## Septin8 (Septin-8), Mus musculus [Q8CHH9] (entries 1 to 173 of 346)

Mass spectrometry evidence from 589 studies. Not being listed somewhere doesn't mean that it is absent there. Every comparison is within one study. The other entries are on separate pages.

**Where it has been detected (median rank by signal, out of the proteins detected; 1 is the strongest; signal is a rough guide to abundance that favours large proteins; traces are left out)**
• Purkinje cells  rank 210 of 2600 (1 study)
• thalamus  rank 320 of 5200 (2 studies, 300 to 350)
• midbrain  rank 340 of 5100 (1 study)
• spinal cord  rank 320 of 3300 (6 studies, 240 to 810)
• mesangial cells  rank 330 of 3500 (1 study)
• striatum  rank 400 of 4700 (11 studies, middle half 360 to 460)
• visceral adipose tissue  rank 470 of 6300 (2 studies, 440 to 500)
• brain  rank 400 of 4400 (45 studies, middle half 290 to 590)
• cerebral cortex  rank 410 of 4500 (15 studies, middle half 330 to 800)
• corpus callosum  rank 460 of 5100 (2 studies, 340 to 570)
• cerebellum  rank 380 of 3500 (12 studies, middle half 310 to 540)
• subcutaneous adipose tissue  rank 520 of 6200 (2 studies, 510 to 530)
• forebrain  rank 460 of 4700 (2 studies, 320 to 590)
• medial prefrontal cortex  rank 330 of 2400 (1 study)
• lung adenocarcinoma cells  rank 560 of 5500 (1 study)
• cerebral microvessels  rank 360 of 2300 (1 study)
• caudate putamen  rank 290 of 1500 (1 study)
• ventral mesencephalon  rank 300 of 1500 (1 study)
• hippocampus  rank 510 of 4200 (44 studies, middle half 360 to 650)
• frontal cortex  rank 510 of 4200 (3 studies, 370 to 520)
• sciatic nerve  rank 580 of 5500 (6 studies, 420 to 780)
• motor cortex  rank 370 of 2100 (1 study)
• kidney glomerulus  rank 780 of 8800 (1 study)
• thoracic aorta  rank 740 of 7900 (1 study)
• peripheral nerve  rank 460 of 2900 (1 study)
• 3T3-L1 adipocytes  rank 460 of 3000 (1 study)
• hypothalamus  rank 530 of 3900 (9 studies, middle half 390 to 680)
• Hepa 1-6 cells  rank 760 of 7800 (1 study)
• brainstem  rank 610 of 5000 (2 studies, 290 to 920)
• cortex  rank 440 of 2500 (5 studies, 280 to 630)
• medial forebrain bundle  rank 340 of 1500 (1 study)
• paw skin  rank 740 of 6900 (2 studies, 700 to 790)
• dentate gyrus  rank 550 of 3800 (2 studies, 250 to 850)
• dorsal root ganglion  rank 800 of 7900 (3 studies, 680 to 910)
• glomeruli  rank 930 of 9700 (1 study)
• cortico-hippocampal neurons  rank 610 of 3800 (1 study)
• mixed forebrain culture  rank 610 of 3300 (1 study)
• glomerular endothelial cells  rank 670 of 4000 (1 study)
• liver endothelial cells  rank 690 of 4100 (1 study)
• hippocampal neurons  rank 940 of 7300 (2 studies, 620 to 1300)
• calvarial osteoblasts  rank 780 of 4800 (1 study)
• cardiac endothelial cells  rank 520 of 2100 (1 study)
• lens fiber cells  rank 550 of 2400 (1 study)
• spinal cord macrophages  rank 1100 of 8400 (1 study)
• gonadal adipose tissue  rank 930 of 6400 (1 study)
• nucleus accumbens  rank 480 of 1500 (3 studies, 380 to 670)
• bone marrow  rank 980 of 6200 (3 studies, 680 to 1400)
• aorta  rank 760 of 3600 (5 studies, 500 to 1700)
• cultured hippocampal neurons  rank 850 of 4400 (1 study)
• small cell lung cancer cells  rank 970 of 5700 (1 study)
• lung  rank 950 of 5400 (20 studies, middle half 630 to 1100)
• retina  rank 730 of 3100 (15 studies, middle half 550 to 880)
• cultured microglia  rank 1100 of 7000 (1 study)
• pericytes  rank 950 of 5000 (1 study)
• neural retina  rank 1100 of 6200 (2 studies, 1000 to 1100)
• saliva  rank 710 of 2700 (1 study)
• epididymal white adipose tissue  rank 940 of 4800 (5 studies, 410 to 1700)
• hepatoma cells  rank 1300 of 8600 (1 study)
• circle of Willis  rank 880 of 4000 (1 study)
• large intestine  rank 1200 of 7300 (1 study)
• ventral tegmental area  rank 800 of 3200 (1 study)
• B16 cells  rank 1100 of 5600 (1 study)
• superior mesenteric artery  rank 720 of 2400 (1 study)
• brain endothelial cells  rank 890 of 3700 (6 studies, 520 to 1300)
• mammary tumor cells  rank 770 of 2700 (1 study)
• reticulocytes  rank 660 of 2000 (1 study)
• spleen  rank 1300 of 7500 (9 studies, middle half 990 to 1600)
• cancer-associated fibroblasts  rank 1100 of 5500 (1 study)
• cortical astrocytes  rank 530 of 1200 (1 study)
• pancreatic cancer cells  rank 1300 of 7100 (1 study)
• nucleus pulposus  rank 1000 of 4300 (1 study)
• spinal cord neural stem cells  rank 1200 of 5400 (1 study)
• heart endothelial cells  rank 450 of 820 (1 study)
• aortic root  rank 780 of 2400 (1 study)
• astrocytes  rank 1300 of 6800 (2 studies, 350 to 2300)
• NIH-3T3 cells  rank 1100 of 4900 (7 studies, 830 to 2800)
• inhibitory forebrain neurons  rank 1000 of 3800 (1 study)
• colon (Mus musculus with Citrobacter rodentium)  rank 1100 of 4700 (1 study)
• gonadal white adipocytes  rank 1400 of 7600 (1 study)
• spinal cord stem cell cultures  rank 1100 of 4900 (1 study)
• cortical cultures (Mus musculus with Human alphaherpesvirus 1)  rank 1100 of 4100 (1 study)
• cortical cultures  rank 1100 of 4200 (1 study)
• iKras PDAC cells  rank 1200 of 5100 (1 study)
• diaphragm  rank 1400 of 6100 (1 study)
• prefrontal cortex  rank 1300 of 5600 (4 studies, 1000 to 3400)
• subcutaneous white adipose tissue  rank 1400 of 6100 (3 studies, 870 to 1800)
• right atrium  rank 1300 of 5500 (2 studies, 1200 to 1500)
• tendon  rank 990 of 3000 (2 studies, 880 to 1100)
• skeletal muscle endothelial cells  rank 520 of 810 (1 study)
• LLC cells  rank 1400 of 5500 (1 study)
• glomerulus  rank 1200 of 4200 (5 studies, 1000 to 1400)
• aortic arch  rank 830 of 1900 (2 studies, 820 to 840)
• lung endothelial cells  rank 560 of 900 (1 study)
• cortical GFP-negative cells  rank 1200 of 3900 (2 studies, 950 to 1400)
• bone marrow-derived macrophages (Mus musculus with Mycobacterium avium)  rank 870 of 2100 (1 study)
• Hoxb8-derived macrophages  rank 1200 of 4300 (1 study)
• CLU177 cells  rank 1200 of 4100 (1 study)
• podocytes  rank 1600 of 7400 (1 study)
• primary myoblasts  rank 1500 of 6000 (1 study)
• left atrium  rank 1400 of 5300 (2 studies, 1300 to 1500)
• adipose tissue  rank 1600 of 6500 (1 study)
• liver sinusoidal endothelial cells  rank 1600 of 6500 (1 study)
• NCU10K cells  rank 1200 of 3600 (1 study)
• stomach  rank 1700 of 7700 (3 studies, 1400 to 2200)
• skin fibroblasts  rank 1500 of 5400 (1 study)
• suprachiasmatic nucleus  rank 780 of 1500 (1 study)
• back skin dermis  rank 870 of 1900 (1 study)
• C2C12 myoblasts  rank 840 of 1700 (1 study)
• hippocampal graft (Homo sapiens with Mus musculus)  rank 1800 of 7600 (1 study)
• left ventricle  rank 1400 of 4800 (5 studies, 1200 to 2600)
• orthotopic ovarian tumor  rank 620 of 930 (1 study)
• lung tumor  rank 1500 of 5000 (2 studies, 890 to 2000)
• ear dermis  rank 920 of 2000 (1 study)
• cortical thymic epithelial cells  rank 1100 of 2900 (1 study)
• heart left ventricle  rank 1400 of 4600 (4 studies, 1300 to 1700)
• right ventricle  rank 1500 of 4900 (3 studies, 1400 to 2500)
• cardiac outflow tract  rank 1700 of 6200 (1 study)
• TtT/GF cells  rank 940 of 2000 (1 study)
• skin  rank 1600 of 5400 (2 studies, 1400 to 1800)
• middle cerebral artery  rank 700 of 1100 (1 study)
• femur  rank 1700 of 6200 (1 study)
• Pfa1 cells  rank 1400 of 4100 (1 study)
• hippocampal CA pyramidal cell layer  rank 1300 of 3800 (1 study)
• microglia  rank 1700 of 6000 (9 studies, middle half 1300 to 2000)
• cecum  rank 1500 of 4200 (1 study)
• Paneth cells (Mus musculus with Salmonella enterica)  rank 1500 of 4600 (1 study)
• macrophages  rank 1700 of 5500 (2 studies, 1000 to 2300)
• splenic red pulp macrophages  rank 1800 of 6400 (1 study)
• kidney (Mus musculus with Mouse kidney parvovirus)  rank 1000 of 2100 (1 study)
• forebrain excitatory neurons  rank 1600 of 4700 (1 study)
• preCFU-E bone marrow progenitors  rank 1500 of 4400 (1 study)
• cerebrospinal fluid  rank 1200 of 2800 (1 study)
• pancreatic cancer organoids  rank 1600 of 5100 (1 study)
• dentate gyrus granule cell layer  rank 1400 of 3700 (1 study)
• cornea  rank 790 of 1100 (1 study)
• Paneth cells  rank 1600 of 4600 (1 study)
• AML12 cells  rank 1500 of 4100 (3 studies, 1100 to 1600)
• pancreatic islets  rank 1800 of 5900 (5 studies, 1500 to 2700)
• brown adipose tissue  rank 1700 of 5000 (8 studies, middle half 1500 to 2000)
• BV-2 cells  rank 1900 of 6100 (4 studies, 1600 to 3800)
• primary neurons  rank 2300 of 9200 (1 study)
• ovary  rank 2000 of 6900 (2 studies, 2000 to 2100)
• muscle stem cells  rank 1900 of 5900 (2 studies, 490 to 3300)
• embryonic fibroblasts  rank 1800 of 5300 (24 studies, middle half 1200 to 2500)
• Neuro-2a cells  rank 2100 of 6900 (3 studies, 1700 to 2400)
• lymph node fibroblastic reticular cells  rank 1300 of 2800 (1 study)
• forearm bone  rank 2000 of 6400 (1 study)
• anterior presomitic mesoderm  rank 2200 of 7500 (1 study)
• bEnd.3 cells  rank 1900 of 5300 (2 studies, 1600 to 2100)
• fetal liver HSPCs  rank 1600 of 3800 (1 study)
• alveolar type 2 cells  rank 1600 of 3700 (1 study)
• pelvis  rank 2000 of 6100 (1 study)
• intestine  rank 2300 of 7600 (3 studies, 1900 to 3500)
• soleus muscle  rank 1800 of 4500 (6 studies, 1000 to 2400)
• rectus femoris muscle  rank 1400 of 2700 (1 study)
• reprogrammed hepatocytes  rank 1600 of 3800 (1 study)
• proximal colon  rank 2000 of 5900 (1 study)
• Ba/F3 cells  rank 1900 of 4900 (3 studies, 1800 to 1900)
• CT26 cells  rank 1200 of 2100 (1 study)
• distal colon  rank 2100 of 6000 (1 study)
• mIMCD-3 cells  rank 1800 of 4700 (1 study)
• back skin  rank 1600 of 3600 (1 study)
• C2C12 cells  rank 2100 of 6100 (2 studies, 1700 to 2600)
• tenocytes  rank 2200 of 6200 (1 study)
• gastrocnemius muscle  rank 1800 of 4300 (2 studies, 1500 to 2100)
• posterior presomitic mesoderm  rank 2400 of 7400 (1 study)
• heart  rank 1900 of 4400 (22 studies, middle half 1600 to 2100)
• hippocampal slice culture  rank 1200 of 1700 (1 study)
• forepaw  rank 1700 of 3500 (1 study)
• dorsal root ganglion macrophages  rank 1200 of 1900 (1 study)
• small intestine  rank 2200 of 6000 (2 studies, 990 to 3500)
• colon  rank 1800 of 3700 (10 studies, middle half 1600 to 1900)
• kidney  rank 2300 of 5900 (14 studies, middle half 2000 to 3200)